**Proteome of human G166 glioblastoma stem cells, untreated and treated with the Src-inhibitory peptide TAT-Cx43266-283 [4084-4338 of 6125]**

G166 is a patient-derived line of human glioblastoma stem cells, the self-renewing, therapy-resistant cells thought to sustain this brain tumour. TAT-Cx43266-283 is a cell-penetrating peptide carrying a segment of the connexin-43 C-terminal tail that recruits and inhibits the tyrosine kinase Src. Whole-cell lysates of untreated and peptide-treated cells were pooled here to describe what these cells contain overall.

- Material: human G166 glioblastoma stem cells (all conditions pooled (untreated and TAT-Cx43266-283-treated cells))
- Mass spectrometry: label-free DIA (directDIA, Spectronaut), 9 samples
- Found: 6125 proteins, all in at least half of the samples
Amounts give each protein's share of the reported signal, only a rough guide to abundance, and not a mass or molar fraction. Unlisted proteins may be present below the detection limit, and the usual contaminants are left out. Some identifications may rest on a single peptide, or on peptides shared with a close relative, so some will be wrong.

rank	gene	accession	protein	amount (ppm)
4084	NMRAL1	Q9HBL8	NmrA-like family domain-containing protein 1	19
4085	B3GLCT	Q6Y288	Beta-1,3-glucosyltransferase	19
4086	KIF3A	Q9Y496	Kinesin-like protein KIF3A	19
4087	YIF1B	Q5BJH7	Protein YIF1B	19
4088	WDR48	Q8TAF3	WD repeat-containing protein 48	19
4089	TGFBRAP1	Q8WUH2	Transforming growth factor-beta receptor-associated protein 1	19
4090	SETD3	Q86TU7	Actin-histidine N-methyltransferase	19
4091	SNAP23	O00161	Synaptosomal-associated protein 23	19
4092	CEP43	O95684	Centrosomal protein 43	19
4093	CORO2B	Q9UQ03	Coronin-2B	19
4094	SUPT7L	O94864	STAGA complex 65 subunit gamma	19
4095	TRIM24	O15164	Transcription intermediary factor 1-alpha	19
4096	MIS12	Q9H081	Protein MIS12 homolog	19
4097	PRPF31	Q8WWY3	U4/U6 small nuclear ribonucleoprotein Prp31	19
4098	DNAJB2	P25686	DnaJ homolog subfamily B member 2	19
4099	RTF2	Q9BY42	Replication termination factor 2	19
4100	AZI2	Q9H6S1	5-azacytidine-induced protein 2	19
4101	SHB	Q15464	SH2 domain-containing adapter protein B	19
4102	WARS2	Q9UGM6	Tryptophan--tRNA ligase, mitochondrial	19
4103	SIPA1L3	O60292	Signal-induced proliferation-associated 1-like protein 3	19
4104	RRBP1	Q9P2E9	Ribosome-binding protein 1	19
4105	UBR1	Q8IWV7	E3 ubiquitin-protein ligase UBR1	19
4106	PARP10	Q53GL7	Protein mono-ADP-ribosyltransferase PARP10	19
4107	CDV3	Q9UKY7	Protein CDV3 homolog	18
4108	PIK3R1	P27986	Phosphatidylinositol 3-kinase regulatory subunit alpha	18
4109	FOXJ2	Q9P0K8	Forkhead box protein J2	18
4110	ARHGEF6	Q15052	Rho guanine nucleotide exchange factor 6	18
4111	RNF123	Q5XPI4	E3 ubiquitin-protein ligase RNF123	18
4112	SHCBP1	Q8NEM2	SHC SH2 domain-binding protein 1	18
4113	SNRNP27	Q8WVK2	U4/U6.U5 small nuclear ribonucleoprotein 27 kDa protein	18
4114	RRAGC	Q9HB90	Ras-related GTP-binding protein C	18
4115	UBAC1	Q9BSL1	Ubiquitin-associated domain-containing protein 1	18
4116	PBXIP1	Q96AQ6	Pre-B-cell leukemia transcription factor-interacting protein 1	18
4117	MAK16	Q9BXY0	Protein MAK16 homolog	18
4118	UTP4	Q969X6	U3 small nucleolar RNA-associated protein 4 homolog	18
4119	TAF2	Q6P1X5	Transcription initiation factor TFIID subunit 2	18
4120	NOCT	Q9UK39	Nocturnin	18
4121	CDC42EP4	Q9H3Q1	Cdc42 effector protein 4	18
4122	CPVL	Q9H3G5	Probable serine carboxypeptidase CPVL	18
4123	TDP1	Q9NUW8	Tyrosyl-DNA phosphodiesterase 1	18
4124	ALG8	Q9BVK2	Dolichyl pyrophosphate Glc1Man9GlcNAc2 alpha-1,3-glucosyltransferase	18
4125	UBR2	Q8IWV8	E3 ubiquitin-protein ligase UBR2	18
4126	STAM	Q92783	Signal transducing adapter molecule 1	18
4127	PLK1	P53350	Serine/threonine-protein kinase PLK1	18
4128	CNOT4	O95628	CCR4-NOT transcription complex subunit 4	18
4129	MORC2	Q9Y6X9	ATPase MORC2	18
4130	MRS2	Q9HD23	Magnesium transporter MRS2 homolog, mitochondrial	18
4131	WDTC1	Q8N5D0	WD and tetratricopeptide repeats protein 1	18
4132	RAD1	O60671	Cell cycle checkpoint protein RAD1	18
4133	TRAPPC8	Q9Y2L5	Trafficking protein particle complex subunit 8	18
4134	DYNC1LI2	O43237	Cytoplasmic dynein 1 light intermediate chain 2	18
4135	BCAP29	Q9UHQ4	B-cell receptor-associated protein 29	18
4136	HIF1AN	Q9NWT6	Hypoxia-inducible factor 1-alpha inhibitor	18
4137	CD74	P04233	HLA class II histocompatibility antigen gamma chain	18
4138	PI4K2B	Q8TCG2	Phosphatidylinositol 4-kinase type 2-beta	18
4139	AKAP13	Q12802	A-kinase anchor protein 13	18
4140	STAM2	O75886	Signal transducing adapter molecule 2	18
4141	SRPK2	P78362	SRSF protein kinase 2	18
4142	NIPBL	Q6KC79	Nipped-B-like protein	18
4143	WDR24	Q96S15	GATOR2 complex protein WDR24	18
4144	RELL1	Q8IUW5	RELT-like protein 1	18
4145	ARHGAP26	Q9UNA1	Rho GTPase-activating protein 26	18
4146	BRD8	Q9H0E9	Bromodomain-containing protein 8	18
4147	PPP2R5A	Q15172	Serine/threonine-protein phosphatase 2A 56 kDa regulatory subunit alpha isoform	18
4148	POU2F1	P14859	POU domain, class 2, transcription factor 1	18
4149	AMDHD2	Q9Y303	N-acetylglucosamine-6-phosphate deacetylase	18
4150	ULBP2	Q9BZM5	UL16-binding protein 2	18
4151	BACC1	Q8IXM2	BPTF-associated chromatin complex component 1	18
4152	MED17	Q9NVC6	Mediator of RNA polymerase II transcription subunit 17	18
4153	PPP4R2	Q9NY27	Serine/threonine-protein phosphatase 4 regulatory subunit 2	18
4154	BRD3	Q15059	Bromodomain-containing protein 3	18
4155	SFXN5	Q8TD22	Sideroflexin-5	18
4156	GPR108	Q9NPR9	Protein GPR108	18
4157	UBAC2	Q8NBM4	Ubiquitin-associated domain-containing protein 2	18
4158	FBXW11	Q9UKB1	F-box/WD repeat-containing protein 11	18
4159	SMARCD1	Q96GM5	SWI/SNF-related matrix-associated actin-dependent regulator of chromatin subfamily D member 1	18
4160	CASP8	Q14790	Caspase-8	18
4161	PTPRB	P23467	Receptor-type tyrosine-protein phosphatase beta	18
4162	PKMYT1	Q99640	Membrane-associated tyrosine- and threonine-specific cdc2-inhibitory kinase	18
4163	SEPTIN5	Q99719	Septin-5	18
4164	PPP4R3B	Q5MIZ7	Serine/threonine-protein phosphatase 4 regulatory subunit 3B	18
4165	ATF7IP	Q6VMQ6	Activating transcription factor 7-interacting protein 1	18
4166	CHIC2	Q9UKJ5	Cysteine-rich hydrophobic domain-containing protein 2	18
4167	INTS9	Q9NV88	Integrator complex subunit 9	18
4168	NOVA1	P51513	RNA-binding protein Nova-1	18
4169	MRC2	Q9UBG0	C-type mannose receptor 2	18
4170	IDS	P22304	Iduronate 2-sulfatase	18
4171	MOXD1	Q6UVY6	DBH-like monooxygenase protein 1	18
4172	NOPCHAP1	Q8N5I9	NOP protein chaperone 1	18
4173	PTRH1	Q86Y79	Peptidyl-tRNA hydrolase	18
4174	NDUFA3	O95167	NADH dehydrogenase [ubiquinone] 1 alpha subcomplex subunit 3	18
4175	SLC20A1	Q8WUM9	Sodium-dependent phosphate transporter 1	18
4176	SEPTIN9	Q9UHD8	Septin-9	18
4177	SYNC	Q9H7C4	Syncoilin	18
4178	HK1	P19367	Hexokinase-1	18
4179	MPDZ	O75970	Multiple PDZ domain protein	18
4180	SLC25A46	Q96AG3	Mitochondrial outer membrane protein SLC25A46	18
4181	ZNF330	Q9Y3S2	Zinc finger protein 330	18
4182	DHX36	Q9H2U1	ATP-dependent DNA/RNA helicase DHX36	18
4183	PEDS1	A5PLL7	Plasmanylethanolamine desaturase 1	18
4184	CCM2	Q9BSQ5	Cerebral cavernous malformations 2 protein	18
4185	RPIA	P49247	Ribose-5-phosphate isomerase	18
4186	AURKA	O14965	Aurora kinase A	18
4187	ZNF592	Q92610	Zinc finger protein 592	18
4188	CEP78	Q5JTW2	Centrosomal protein of 78 kDa	18
4189	VPS37C	A5D8V6	Vacuolar protein sorting-associated protein 37C	18
4190	RNASEH2B	Q5TBB1	Ribonuclease H2 subunit B	18
4191	FLNB	O75369	Filamin-B	18
4192	FOSL1	P15407	Fos-related antigen 1	18
4193	SMAD5	Q99717	Mothers against decapentaplegic homolog 5	18
4194	KAT8	Q9H7Z6	Histone acetyltransferase KAT8	18
4195	RICTOR	Q6R327	Rapamycin-insensitive companion of mTOR	18
4196	AKAP8	O43823	A-kinase anchor protein 8	18
4197	WASHC4	Q2M389	WASH complex subunit 4	18
4198	MAP7D3	Q8IWC1	MAP7 domain-containing protein 3	18
4199	MDN1	Q9NU22	Midasin	18
4200	FYTTD1	Q96QD9	UAP56-interacting factor	18
4201	INO80C	Q6PI98	INO80 complex subunit C	18
4202	MARS2	Q96GW9	Methionine--tRNA ligase, mitochondrial	18
4203	SIAE	Q9HAT2	Sialate O-acetylesterase	18
4204	ELOVL7	A1L3X0	Very long chain fatty acid elongase 7	18
4205	ZC2HC1A	Q96GY0	Zinc finger C2HC domain-containing protein 1A	18
4206	NOL11	Q9H8H0	Nucleolar protein 11	18
4207	GINS1	Q14691	DNA replication complex GINS protein PSF1	18
4208	ASPSCR1	Q9BZE9	Tether containing UBX domain for GLUT4	18
4209	ADAM15	Q13444	Disintegrin and metalloproteinase domain-containing protein 15	18
4210	PAAF1	Q9BRP4	Proteasomal ATPase-associated factor 1	17
4211	OXNAD1	Q96HP4	Oxidoreductase NAD-binding domain-containing protein 1	17
4212	NOP16	Q9Y3C1	Nucleolar protein 16	17
4213	FAIM	Q9NVQ4	Fas apoptotic inhibitory molecule 1	17
4214	PAXBP1	Q9Y5B6	PAX3- and PAX7-binding protein 1	17
4215	DTWD2	Q8NBA8	tRNA-uridine aminocarboxypropyltransferase 2	17
4216	VLDLR	P98155	Very low-density lipoprotein receptor	17
4217	RNF170	Q96K19	E3 ubiquitin-protein ligase RNF170	17
4218	STK11IP	Q8N1F8	Serine/threonine-protein kinase 11-interacting protein	17
4219	CTCF	P49711	Transcriptional repressor CTCF	17
4220	RAB3IP	Q96QF0	Rab-3A-interacting protein	17
4221	BIN3	Q9NQY0	Bridging integrator 3	17
4222	GRPEL2	Q8TAA5	GrpE protein homolog 2, mitochondrial	17
4223	QKI	Q96PU8	KH domain-containing RNA-binding protein QKI	17
4224	NAA30	Q147X3	N-alpha-acetyltransferase 30	17
4225	PGS1	Q32NB8	CDP-diacylglycerol--glycerol-3-phosphate 3-phosphatidyltransferase, mitochondrial	17
4226	LYRM4	Q9HD34	LYR motif-containing protein 4	17
4227	FGF2	P09038	Fibroblast growth factor 2	17
4228	FANCL	Q9NW38	E3 ubiquitin-protein ligase FANCL	17
4229	POLE	Q07864	DNA polymerase epsilon catalytic subunit A	17
4230	GOLGA5	Q8TBA6	Golgin subfamily A member 5	17
4231	OTUD6B	Q8N6M0	Deubiquitinase OTUD6B	17
4232	HERC2	O95714	E3 ubiquitin-protein ligase HERC2	17
4233	KYAT1	Q16773	Kynurenine--oxoglutarate transaminase 1	17
4234	RPAP1	Q9BWH6	RNA polymerase II-associated protein 1	17
4235	MSL1	Q68DK7	Male-specific lethal 1 homolog	17
4236	ARID2	Q68CP9	AT-rich interactive domain-containing protein 2	17
4237	TOPBP1	Q92547	DNA topoisomerase 2-binding protein 1	17
4238	AKT3	Q9Y243	RAC-gamma serine/threonine-protein kinase	17
4239	RIOK2	Q9BVS4	Serine/threonine-protein kinase RIO2	17
4240	OASL	Q15646	2'-5'-oligoadenylate synthase-like protein	17
4241	EIF4ENIF1	Q9NRA8	Eukaryotic translation initiation factor 4E transporter	17
4242	CBR4	Q8N4T8	3-oxoacyl-[acyl-carrier-protein] reductase	17
4243	DNM1L	O00429	Dynamin-1-like protein	17
4244	CTDSPL2	Q05D32	CTD small phosphatase-like protein 2	17
4245	RCOR3	Q9P2K3	REST corepressor 3	17
4246	NEDD4	P46934	E3 ubiquitin-protein ligase NEDD4	17
4247	KCTD5	Q9NXV2	BTB/POZ domain-containing protein KCTD5	17
4248	UGCG	Q16739	Ceramide glucosyltransferase	17
4249	SLC2A3	P11169	Solute carrier family 2, facilitated glucose transporter member 3	17
4250	EIF4E2	O60573	Eukaryotic translation initiation factor 4E type 2	17
4251	PCLAF	Q15004	PCNA-associated factor	17
4252	PAK1	Q13153	Serine/threonine-protein kinase PAK 1	17
4253	TEX10	Q9NXF1	Testis-expressed protein 10	17
4254	CHD8	Q9HCK8	Chromodomain-helicase-DNA-binding protein 8	17
4255	ALDH1A1	P00352	Aldehyde dehydrogenase 1A1	17
4256	SMC6	Q96SB8	Structural maintenance of chromosomes protein 6	17
4257	CLN6	Q9NWW5	Ceroid-lipofuscinosis neuronal protein 6	17
4258	STX16	O14662	Syntaxin-16	17
4259	CAAP1	Q9H8G2	Caspase activity and apoptosis inhibitor 1	17
4260	BPNT2	Q9NX62	Golgi-resident adenosine 3',5'-bisphosphate 3'-phosphatase	17
4261	INPP5K	Q9BT40	Inositol polyphosphate 5-phosphatase K	17
4262	COG1	Q8WTW3	Conserved oligomeric Golgi complex subunit 1	17
4263	PRXL2B	Q8TBF2	Prostamide/prostaglandin F synthase	17
4264	ZNF451	Q9Y4E5	E3 SUMO-protein ligase ZNF451	17
4265	MRM2	Q9UI43	rRNA methyltransferase 2, mitochondrial	17
4266	ABT1	Q9ULW3	Activator of basal transcription 1	17
4267	ZC3H7A	Q8IWR0	Zinc finger CCCH domain-containing protein 7A	17
4268	ITPKB	P27987	Inositol-trisphosphate 3-kinase B	17
4269	SOX13	Q9UN79	Transcription factor SOX-13	17
4270	CAMSAP1	Q5T5Y3	Calmodulin-regulated spectrin-associated protein 1	17
4271	GALT	P07902	Galactose-1-phosphate uridylyltransferase	17
4272	LTV1	Q96GA3	Protein LTV1 homolog	17
4273	UBXN1	Q04323	UBX domain-containing protein 1	17
4274	IGSF8	Q969P0	Immunoglobulin superfamily member 8	17
4275	SFN	P31947	14-3-3 protein sigma	17
4276	KRAS	P01116	GTPase KRas	17
4277	PPP2R3A	Q06190	Serine/threonine-protein phosphatase 2A regulatory subunit B'' subunit alpha	17
4278	MAP3K5	Q99683	Mitogen-activated protein kinase kinase kinase 5	17
4279	APLP2	Q06481	Amyloid beta precursor like protein 2	17
4280	ACBD5	Q5T8D3	Acyl-CoA-binding domain-containing protein 5	17
4281	CYP20A1	Q6UW02	Cytochrome P450 20A1	17
4282	RABEP2	Q9H5N1	Rab GTPase-binding effector protein 2	17
4283	ASH2L	Q9UBL3	Set1/Ash2 histone methyltransferase complex subunit ASH2	17
4284	TEX30	Q5JUR7	Testis-expressed protein 30	17
4285	DHRS3	O75911	Short-chain dehydrogenase/reductase 3	17
4286	GPATCH4	Q5T3I0	G patch domain-containing protein 4	17
4287	URI1	O94763	Unconventional prefoldin RPB5 interactor 1	17
4288	TRAPPC9	Q96Q05	Trafficking protein particle complex subunit 9	17
4289	NAA80	Q93015	N-alpha-acetyltransferase 80	17
4290	ARMC1	Q9NVT9	Armadillo repeat-containing protein 1	17
4291	ZMYM3	Q14202	Zinc finger MYM-type protein 3	17
4292	TAMM41	Q96BW9	Phosphatidate cytidylyltransferase, mitochondrial	17
4293	GNL2	Q13823	Nucleolar GTP-binding protein 2	17
4294	ATPAF1	Q5TC12	ATP synthase mitochondrial F1 complex assembly factor 1	17
4295	NKIRAS2	Q9NYR9	NF-kappa-B inhibitor-interacting Ras-like protein 2	17
4296	LCMT2	O60294	tRNA wybutosine-synthesizing protein 4	17
4297	MFSD5	Q6N075	Molybdate-anion transporter	17
4298	ASAP2	O43150	Arf-GAP with SH3 domain, ANK repeat and PH domain-containing protein 2	17
4299	MYLK	Q15746	Myosin light chain kinase, smooth muscle	17
4300	SYF2	O95926	Pre-mRNA-splicing factor SYF2	17
4301	DHX33	Q9H6R0	ATP-dependent RNA helicase DHX33	17
4302	NFATC2IP	Q8NCF5	NFATC2-interacting protein	16
4303	SLC17A5	Q9NRA2	Sialin	16
4304	TBC1D10B	Q4KMP7	TBC1 domain family member 10B	16
4305	SHARPIN	Q9H0F6	Sharpin	16
4306	SLC35E1	Q96K37	Solute carrier family 35 member E1	16
4307	EOGT	Q5NDL2	EGF domain-specific O-linked N-acetylglucosamine transferase	16
4308	WASHC3	Q9Y3C0	WASH complex subunit 3	16
4309	MMAA	Q8IVH4	Methylmalonic aciduria type A protein, mitochondrial	16
4310	FPGS	Q05932	Folylpolyglutamate synthase, mitochondrial	16
4311	TMEM259	Q4ZIN3	Membralin	16
4312	MAGI3	Q5TCQ9	Membrane-associated guanylate kinase, WW and PDZ domain-containing protein 3	16
4313	ENC1	O14682	Ectoderm-neural cortex protein 1	16
4314	CHAF1A	Q13111	Chromatin assembly factor 1 subunit A	16
4315	NDUFA10	O95299	NADH dehydrogenase [ubiquinone] 1 alpha subcomplex subunit 10, mitochondrial	16
4316	MIB1	Q86YT6	E3 ubiquitin-protein ligase MIB1	16
4317	SYTL1	Q8IYJ3	Synaptotagmin-like protein 1	16
4318	DCUN1D5	Q9BTE7	DCN1-like protein 5	16
4319	NCEH1	Q6PIU2	Neutral cholesterol ester hydrolase 1	16
4320	MICAL2	O94851	[F-actin]-monooxygenase MICAL2	16
4321	ZDHHC14	Q8IZN3	Palmitoyltransferase ZDHHC14	16
4322	TSC2	P49815	Tuberin	16
4323	GABARAP	O95166	Gamma-aminobutyric acid receptor-associated protein	16
4324	MTERF3	Q96E29	Transcription termination factor 3, mitochondrial	16
4325	ZCRB1	Q8TBF4	Zinc finger CCHC-type and RNA-binding motif-containing protein 1	16
4326	CASP2	P42575	Caspase-2	16
4327	EIF1AD	Q8N9N8	Probable RNA-binding protein EIF1AD	16
4328	CNOT8	Q9UFF9	CCR4-NOT transcription complex subunit 8	16
4329	METTL15	A6NJ78	12S rRNA N(4)-cytidine methyltransferase METTL15	16
4330	TANC2	Q9HCD6	Protein TANC2	16
4331	RRAGA	Q7L523	Ras-related GTP-binding protein A	16
4332	SLC33A1	O00400	Acetyl-coenzyme A transporter 1	16
4333	PPP1R3F	Q6ZSY5	Protein phosphatase 1 regulatory subunit 3F	16
4334	DHRS7B	Q6IAN0	Dehydrogenase/reductase SDR family member 7B	16
4335	KCNN4	O15554	Intermediate conductance calcium-activated potassium channel protein 4	16
4336	ITCH	Q96J02	E3 ubiquitin-protein ligase Itchy homolog	16
4337	RHOB	P62745	Rho-related GTP-binding protein RhoB	16
4338	GDAP2	Q9NXN4	Ganglioside-induced differentiation-associated protein 2	16